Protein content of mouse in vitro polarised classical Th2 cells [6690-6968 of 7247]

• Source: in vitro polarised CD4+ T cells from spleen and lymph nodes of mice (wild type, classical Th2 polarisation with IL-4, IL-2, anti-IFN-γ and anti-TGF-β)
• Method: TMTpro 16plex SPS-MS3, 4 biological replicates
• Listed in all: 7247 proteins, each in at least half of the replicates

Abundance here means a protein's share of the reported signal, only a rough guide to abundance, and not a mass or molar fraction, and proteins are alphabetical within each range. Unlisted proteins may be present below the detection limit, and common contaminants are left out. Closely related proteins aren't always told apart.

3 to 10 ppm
• Abhd14b Putative protein-lysine deacylase ABHD14B [Q8VCR7]
• Adap1 ArfGAP with dual PH domains 1 [E9PY16]
• Adipor1 Adiponectin receptor protein 1 [Q91VH1]
• Alg13 UDP-N-acetylglucosamine transferase subunit ALG13 [Q9D8C3]
• Apc Adenomatous polyposis coli protein [Q61315]
• Arhgef3 Rho guanine nucleotide exchange factor 3 [Q91X46]
• Atp10a Phospholipid-transporting ATPase VA [O54827]
• B4galt5 Beta-1,4-galactosyltransferase 5 [Q9JMK0]
• Bloc1s2 Biogenesis of lysosome-related organelles complex 1 subunit 2 [Q9CWG9]
• Btd Biotinidase [Q8CIF4]
• Carmil1 F-actin-uncapping protein LRRC16A [Q6EDY6]
• Casp9 Caspase-9 [Q8C3Q9]
• Cd8b T-cell surface glycoprotein CD8 beta chain [P10300]
• Cdc25b/Cdc25a M-phase inducer phosphatase 2 [P30306]
• Cdr2 Cerebellar degeneration-related protein 2 [P97817]
• Cenpi Centromere protein I [Q8K1K4]
• Chpf Chondroitin sulfate synthase 2 [Q6IQX7]
• Ciao2a Cytosolic iron-sulfur assembly component 2A [Q9DCL2]
• Cibar1 CBY1-interacting BAR domain-containing protein 1 [Q8BP22]
• Cks1b Cyclin-dependent kinases regulatory subunit 1 [P61025]
• Col4a1 Collagen alpha-1(IV) chain [P02463]
• Cpne2 Copine-2 [P59108]
• Crcp DNA-directed RNA polymerase III subunit RPC9 [O35427]
• Csrnp1 Cysteine/serine-rich nuclear protein 1 [P59054]
• Cst7 Cystatin-F [O89098]
• Cyba Cytochrome b-245 light chain [Q61462]
• D8Ertd738e Leydig cell tumor 10 kDa protein homolog [Q8R1F0]
• Dip2a Disco-interacting protein 2 homolog A [Q8BWT5]
• Dnaaf2 Protein kintoun [Q8BPI1]
• Dnajb14 DnaJ homolog subfamily B member 14 [Q149L6]
• Egr1 Early growth response protein 1 [P08046]
• Entpd7 Ectonucleoside triphosphate diphosphohydrolase 7 [Q3TCT4]
• Fam120c Constitutive coactivator of PPAR-gamma-like protein 2 [Q8C3F2]
• Fancc Fanconi anemia group C protein homolog [P50652]
• Fancl E3 ubiquitin-protein ligase FANCL [Q9CR14]
• Fiz1 Flt3-interacting zinc finger protein 1 [Q9WTJ4]
• Foxred1 FAD-dependent oxidoreductase domain-containing protein 1 [Q3TQB2]
• Fsd1l FSD1-like protein [Q8BYN5]
• Gas8 Dynein regulatory complex subunit 4 [Q60779]
• Gdap2 Ganglioside-induced differentiation-associated protein 2 [Q9DBL2]
• Gpbp1l1 Vasculin-like protein 1 [Q6NZP2]
• Gpnmb Transmembrane glycoprotein NMB [Q99P91]
• Hdc Histidine decarboxylase [P23738]
• Hps4 BLOC-3 complex member HPS4 [Q99KG7]
• Ifnar2 Interferon alpha/beta receptor 2 [O35664]
• Irf5 Interferon regulatory factor 5 [P56477]
• Josd2 Josephin-2 [Q9CR30]
• Kctd9 BTB/POZ domain-containing protein KCTD9 [Q80UN1]
• Kiaa0753 Protein moonraker [Q6A000]
• Klhl26 Kelch-like protein 26 [Q8BGY4]
• Lancl3 LanC-like protein 3 [Q8CD19]
• Lcor Ligand-dependent corepressor [Q6ZPI3]
• Lrp6 Low-density lipoprotein receptor-related protein 6 [O88572]
• Lrr1 Leucine-rich repeat protein 1 [D3YY91]
• Lzts1 Leucine zipper putative tumor suppressor 1 [P60853]
• Map3k11 Mitogen-activated protein kinase kinase kinase 11 [Q80XI6]
• Mblac2 Acyl-coenzyme A thioesterase MBLAC2 [Q8BL86]
• Mcee Methylmalonyl-CoA epimerase, mitochondrial [Q9D1I5]
• Med13l Mediator of RNA polymerase II transcription subunit 13-like [Q6JPI3]
• Mettl17 Ribosome assembly protein METTL17, mitochondrial [Q3U2U7]
• Mon1b Vacuolar fusion protein MON1 homolog B [Q8BMQ8]
• Mrtfa Myocardin-related transcription factor A [Q8K4J6]
• Nfyb Nuclear transcription factor Y subunit beta [P63139]
• Nol4l Nucleolar protein 4-like [Q6DIB4]
• Nudt19 Acyl-coenzyme A diphosphatase NUDT19 [P11930]
• Pheta2 Sesquipedalian-2 [Q14B98]
• Plpp6 Polyisoprenoid diphosphate/phosphate phosphohydrolase PLPP6 [Q9D4F2]
• Polr2m DNA-directed RNA polymerase II subunit GRINL1A [Q6P6I6]
• Pomgnt1 Protein O-linked-mannose beta-1,2-N-acetylglucosaminyltransferase 1 [Q91X88]
• Ppm1d Protein phosphatase 1D [Q9QZ67]
• Prr3 Proline-rich protein 3 [Q811B5]
• Psen2 Presenilin-2 [Q61144]
• Q5EBG8 Uncharacterized protein C1orf50 homolog
• Rab20 Ras-related protein Rab-20 [P35295]
• Rab33a/Rab33b Ras-related protein Rab-33A [P97950]
• Rassf7 Ras association domain-containing protein 7 [Q9DD19]
• Rbm41 RNA-binding protein 41 [Q8JZV4]
• Rnf13 E3 ubiquitin-protein ligase RNF13 [O54965]
• Rnf34 E3 ubiquitin-protein ligase RNF34 [Q99KR6]
• Rrad GTP-binding protein RAD [O88667]
• Rubcn Run domain Beclin-1-interacting and cysteine-rich domain-containing protein [Q80U62]
• S100pbp S100P-binding protein [Q9D5K4]
• Samd9l Sterile alpha motif domain-containing protein 9-like [Q69Z37]
• Sesn3 Sestrin-3 [Q9CYP7]
• Setd1b Histone-lysine N-methyltransferase SETD1B [Q8CFT2]
• Sgsm3 Small G protein signaling modulator 3 [Q8VCZ6]
• Ski Ski oncogene [Q60698]
• Slc27a1 Long-chain fatty acid transport protein 1 [Q60714]
• Slx4 Structure-specific endonuclease subunit SLX4 [Q6P1D7]
• Snapc3 snRNA-activating protein complex subunit 3 [Q9D2C9]
• Snrk SNF-related serine/threonine-protein kinase [Q8VDU5]
• Snx20 Sorting nexin-20 [Q9D2Y5]
• Sp4 Transcription factor Sp4 [Q62445]
• Spata2 Spermatogenesis-associated protein 2 [Q8K004]
• Spryd7 SPRY domain-containing protein 7 [Q3TFQ1]
• St14 Suppressor of tumorigenicity 14 protein homolog [P56677]
• Stk16 Serine/threonine-protein kinase 16 [O88697]
• Stk38l Serine/threonine-protein kinase 38-like [Q7TSE6]
• Sufu Suppressor of fused homolog [Q9Z0P7]
• Synpo Synaptopodin [Q8CC35]
• Tcaf2 TRPM8 channel-associated factor 2 [Q921K8]
• Ten1 CST complex subunit TEN1 [Q9D7K2]
• Tepsin AP-4 complex accessory subunit Tepsin [Q3U3N6]
• Tgfb3 Transforming growth factor beta-3 proprotein [P17125]
• Tjap1 Tight junction-associated protein 1 [Q9DCD5]
• Tmcc1 Transmembrane and coiled-coil domains protein 1 [Q69ZZ6]
• Tmem9 Proton-transporting V-type ATPase complex assembly regulator TMEM9 [Q9CR23]
• Tnfrsf14 Tumor necrosis factor receptor superfamily member 14 [Q80WM9]
• Tnks/Tnks2 Poly [ADP-ribose] polymerase tankyrase-1 [Q6PFX9]
• Tns1/Tns2/Tns3 Tensin-1 [E9Q0S6]
• Tomm40l Mitochondrial import receptor subunit TOM40B [Q9CZR3]
• Trbv31 [A0A075B5J5]
• Trim11 E3 ubiquitin-protein ligase TRIM11 [Q99PQ2]
• Trim59 Tripartite motif-containing protein 59 [Q922Y2]
• Ttc14 Tetratricopeptide repeat protein 14 [Q9CSP9]
• Ttl Tubulin--tyrosine ligase [P38585]
• Ubxn2a UBX domain-containing protein 2A [Q99KJ0]
• Ufc1 Ubiquitin-fold modifier-conjugating enzyme 1 [Q9CR09]
• Uqcc1 Ubiquinol-cytochrome c reductase complex assembly factor 1 [Q9CWU6]
• Usp21 Ubiquitin carboxyl-terminal hydrolase 21 [Q9QZL6]
• Wdfy2 WD repeat and FYVE domain-containing protein 2 [Q8BUB4]
• Wdr25 WD repeat-containing protein 25 [E9Q349]
• Wnk2 Serine/threonine-protein kinase WNK2 [Q3UH66]
• Zc3h6 Zinc finger CCCH domain-containing protein 6 [Q8BYK8]
• Zfp456 Zinc finger protein 456 [B2RUK9]
• Zfp54 Zinc finger protein 54 [E9PW05]
• Zfp7 Zinc finger protein 7 [Q3TFZ4]
• Zfp958 Zinc finger protein 958 [Q99LG7]
• Znf131 Zinc finger protein 131 [Q8K3J5]
• Znf142 Zinc finger protein 142 [G5E869]

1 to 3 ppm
• 9930111J21Rik1 RIKEN cDNA 9930111J21 gene 1 [Q5SVP0]
• Abhd17c Alpha/beta hydrolase domain-containing protein 17C [Q8VCV1]
• Abi2 Abl interactor 2 [P62484]
• Adam9 Disintegrin and metalloproteinase domain-containing protein 9 [Q61072]
• Aff1 AF4/FMR2 family member 1 [O88573]
• Akr1b8 Aldose reductase-related protein 2 [P45377]
• Alkbh1 Nucleic acid dioxygenase ALKBH1 [P0CB42]
• Ano8 Anoctamin-8 [Q6PB70]
• Ap4m1 AP-4 complex subunit mu-1 [Q9JKC7]
• Ap5z1 AP-5 complex subunit zeta-1 [Q3U829]
• Aplp2 Amyloid beta precursor like protein 2 [Q06335]
• Atpaf1 ATP synthase mitochondrial F1 complex assembly factor 1 [Q811I0]
• Avpi1 Arginine vasopressin-induced protein 1 [Q9D7H4]
• Axin1 Axin-1 [O35625]
• B3galnt2 UDP-GalNAc:beta-1,3-N-acetylgalactosaminyltransferase 2 [Q8BG28]
• B3glct Beta-1,3-glucosyltransferase [Q8BHT6]
• Bcl2l11 Bcl-2-like protein 11 [O54918]
• Btbd10 BTB/POZ domain-containing protein 10 [Q80X66]
• C2cd2l Phospholipid transfer protein C2CD2L [Q80X80]
• Cant1 Soluble calcium-activated nucleotidase 1 [Q8VCF1]
• Caskin2 Caskin-2 [Q8VHK1]
• Cbfa2t2 Protein CBFA2T2 [O70374]
• Cbx6 Chromobox protein homolog 6 [Q9DBY5]
• Ccdc125 Coiled-coil domain-containing protein 125 [Q5U465]
• Ccdc191 Coiled-coil domain containing 191 [J3QQ27]
• Cdk16 Cyclin-dependent kinase 16 [Q04735]
• Cep68 Centrosomal protein of 68 kDa [Q8C0D9]
• Chac2 Putative glutathione-specific gamma-glutamylcyclotransferase 2 [Q9CQG1]
• Chchd7 Coiled-coil-helix-coiled-coil-helix domain-containing protein 7 [Q8K2Q5]
• Cluap1 Clusterin-associated protein 1 [Q8R3P7]
• Cpne6 Copine-6 [Q9Z140]
• Csnk1e Casein kinase I isoform epsilon [Q9JMK2]
• Ctnnb1 Catenin beta-1 [Q02248]
• Cyp4v2 Cytochrome P450 4V2 [Q9DBW0]
• Dcaf10 DDB1- and CUL4-associated factor 10 [A2AKB9]
• Dip2c Disco interacting protein 2 homolog C [E9PWR4]
• Dock6 Dedicator of cytokinesis protein 6 [Q8VDR9]
• Dtnb/Dtna Dystrobrevin beta [O70585]
• Dtx3 Probable E3 ubiquitin-protein ligase DTX3 [Q80V91]
• Dusp23 Dual specificity protein phosphatase 23 [Q6NT99]
• Epb41l1 Band 4.1-like protein 1 [Q9Z2H5]
• Esrp2 Epithelial splicing regulatory protein 2 [Q8K0G8]
• Exoc6b Exocyst complex component 6B [A6H5Z3]
• Fahd2a Oxaloacetate tautomerase Fahd2a, mitochondrial [Q3TC72]
• Fam234b Protein FAM234B [Q8BYI8]
• Fam53b Protein FAM53B [Q8BGR5]
• Fancf Fanconi anemia group F protein [E9Q5Z5]
• Fbxl17 F-box/LRR-repeat protein 17 [Q9QZN1]
• Galnt10 Polypeptide N-acetylgalactosaminyltransferase 10 [Q6P9S7]
• Galnt11 Polypeptide N-acetylgalactosaminyltransferase 11 [Q921L8]
• Gemin7 Gem-associated protein 7 [Q9CWY4]
• Hexim2 Protein HEXIM2 [Q3TVI4]
• Hivep1 Zinc finger protein 40 [Q03172]
• Hmgn3 High mobility group nucleosome-binding domain-containing protein 3 [Q9DCB1]
• Ifng Interferon gamma [P01580]
• Ift57 Intraflagellar transport protein 57 homolog [Q8BXG3]
• Ino80c INO80 complex subunit C [Q8BHA0]
• Ints15 Integrator complex subunit 15 [Q8BGA7]
• Ipcef1 Interactor protein for cytohesin exchange factors 1 [Q5DU31]
• Isoc2a Isochorismatase domain-containing protein 2A [P85094]
• Jcad Junctional cadherin 5-associated protein [Q5DTX6]
• Kat2b Histone acetyltransferase KAT2B [Q9JHD1]
• Kcna2 Potassium voltage-gated channel subfamily A member 2 [P63141]
• Kctd5 BTB/POZ domain-containing protein KCTD5 [Q8VC57]
• Kif5c Kinesin heavy chain isoform 5C [P28738]
• Lrrc45 Leucine-rich repeat-containing protein 45 [Q8CIM1]
• Lysmd1 LysM and putative peptidoglycan-binding domain-containing protein 1 [Q9D0E3]
• Mapkbp1 Mitogen-activated protein kinase-binding protein 1 [Q6NS57]
• Mbnl3 Muscleblind-like protein 3 [Q8R003]
• Mbtd1 MBT domain-containing protein 1 [Q6P5G3]
• Mcm9 DNA helicase MCM9 [Q2KHI9]
• Mex3d RNA-binding protein MEX3D [Q3UE17]
• Mfsd8 Major facilitator superfamily domain-containing protein 8 [Q8BH31]
• Mlycd Malonyl-CoA decarboxylase, mitochondrial [Q99J39]
• Mospd3 Motile sperm domain-containing protein 3 [Q8BGG6]
• Moxd1 DBH-like monooxygenase protein 1 [Q9CXI3]
• Mrps16 Small ribosomal subunit protein bS16m [Q9CPX7]
• Mthfsd Methenyltetrahydrofolate synthase domain-containing protein [Q3URQ7]
• Myh11 Myosin-11 [O08638]
• Ndufv3 NADH dehydrogenase [ubiquinone] flavoprotein 3, mitochondrial [Q8BK30]
• Necap1 Adaptin ear-binding coat-associated protein 1 [Q9CR95]
• Nfic Nuclear factor 1 C-type [P70255]
• Nr4a2 Nuclear receptor subfamily 4 group A member 2 [Q06219]
• Palb2 Partner and localizer of BRCA2 [Q3U0P1]
• Pdcd1lg2 Programmed cell death 1 ligand 2 [Q9WUL5]
• Pex13 Peroxisomal membrane protein PEX13 [Q9D0K1]
• Phkg2 Phosphorylase b kinase gamma catalytic chain, liver/testis isoform [Q9DB30]
• Pigq Phosphatidylinositol N-acetylglucosaminyltransferase subunit Q [Q9QYT7]
• Pim3 Serine/threonine-protein kinase pim-3 [P58750]
• Pkp4 Plakophilin-4 [Q68FH0]
• Plaur Urokinase plasminogen activator surface receptor [P35456]
• Pnpla8 Calcium-independent phospholipase A2-gamma [Q8K1N1]
• Poc1b POC1 centriolar protein homolog B [Q8BHD1]
• Ppp1r3f Protein phosphatase 1 regulatory subunit 3F [Q9JIG4]
• Prag1 Inactive tyrosine-protein kinase PRAG1 [Q571I4]
• Prelid2 PRELI domain-containing protein 2 [Q0VBB0]
• Pttg1 Securin [Q9CQJ7]
• R3hdm4 R3H domain-containing protein 4 [Q4VBF2]
• Rab3a Ras-related protein Rab-3A [P63011]
• Rabl2 Rab-like protein 2A [E9Q9D5]
• Rbbp8 DNA endonuclease RBBP8 [Q80YR6]
• Rbp1 Retinol-binding protein 1 [Q00915]
• Rfx3 Transcription factor RFX3 [P48381]
• Rsrp1 Arginine/serine-rich protein 1 [Q3UC65]
• Rundc1 RUN domain-containing protein 1 [Q0VDN7]
• Sc5d Lathosterol oxidase [O88822]
• Scrn3 Secernin-3 [Q3TMH2]
• Sema4a Semaphorin-4A [Q62178]
• Septin5 Septin-5 [Q9Z2Q6]
• Simc1 SUMO-interacting motif-containing protein 1 [E9Q6E9]
• Slc1a4 Neutral amino acid transporter A [O35874]
• Slc35d3 Solute carrier family 35 member D3 [Q8BGF8]
• Slc39a1 Zinc transporter ZIP1 [Q9QZ03]
• Slc43a3 Equilibrative nucleobase transporter 1 [A2AVZ9]
• Slc4a11 Solute carrier family 4 member 11 [A2AJN7]
• Slc5a3 Sodium/myo-inositol cotransporter [Q9JKZ2]
• Slc7a3 Cationic amino acid transporter 3 [P70423]
• Slc9a8 Sodium/hydrogen exchanger 8 [Q8R4D1]
• Spata24 Spermatogenesis-associated protein 24 [Q6P926]
• Spata6 Spermatogenesis-associated protein 6 [Q3U6K5]
• Stc2 Stanniocalcin-2 [O88452]
• Swt1 Transcriptional protein SWT1 [Q9DBQ9]
• Syngr1 Synaptogyrin-1 [O55100]
• Timp1 Metalloproteinase inhibitor 1 [P12032]
• Tmed1 Transmembrane emp24 domain-containing protein 1 [Q3V009]
• Tmub1 Transmembrane and ubiquitin-like domain-containing protein 1 [Q9JMG3]
• Tnfrsf10b Tumor necrosis factor receptor superfamily member 10B [Q9QZM4]
• Tnfrsf22 Tumor necrosis factor receptor superfamily member 22 [Q9ER62]
• Tob2 Protein Tob2 [Q9JM55]
• Trabd TraB domain-containing protein [Q99JY4]
• Trerf1 Transcriptional-regulating factor 1 [Q8BXJ2]
• Trmt13 tRNA:m(4)X modification enzyme TRM13 homolog [Q8BYH3]
• Trmt2b tRNA (uracil-5-)-methyltransferase homolog B [Q8BQJ6]
• Troap Tastin [B7ZNG4]
• Trps1 Zinc finger transcription factor Trps1 [Q925H1]
• Tshz1 Teashirt homolog 1 [Q5DTH5]
• Ttc19 Tetratricopeptide repeat protein 19, mitochondrial [Q8CC21]
• Ttll4 Tubulin monoglutamylase TTLL4 [Q80UG8]
• Ube2e1 Ubiquitin-conjugating enzyme E2 E1 [P52482]
• Usp22/Usp27x Ubiquitin carboxyl-terminal hydrolase 22 [Q5DU02]
• Vamp4 Vesicle-associated membrane protein 4 [O70480]
• Yipf3 Protein YIPF3 [Q3UDR8]
• Zfand3 AN1-type zinc finger protein 3 [Q497H0]
• Zfp715 Zinc finger protein 715 [G3X9T1]
• Zfp81 Zinc finger protein 81 [B8JJZ7]
• Zfp933 Zinc finger protein 933 [Q6PEE4]
• Zfyve21 Zinc finger FYVE domain-containing protein 21 [Q8VCM3]
• Znf467 Zinc finger protein 467 [Q8JZL0]
• Znf513 Zinc finger protein 513 [Q6PD29]